# Macaca fascicularis PDCD6IP, Programmed cell death 6 interacting protein

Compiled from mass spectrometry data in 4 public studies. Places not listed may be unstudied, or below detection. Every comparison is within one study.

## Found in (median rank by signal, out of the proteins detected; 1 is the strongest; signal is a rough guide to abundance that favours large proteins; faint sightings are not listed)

- spinal cord: rank 270 of 5200 (1 study)
- cerebral cortex: rank 420 of 5300 (1 study)
- liver: rank 1200 of 4300 (1 study)
- sperm: rank 860 of 1500 (1 study)

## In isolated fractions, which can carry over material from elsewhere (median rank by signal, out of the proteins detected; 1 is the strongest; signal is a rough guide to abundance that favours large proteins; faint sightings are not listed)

- cerebral cortex, synaptosomes: rank 480 of 7900 (1 study)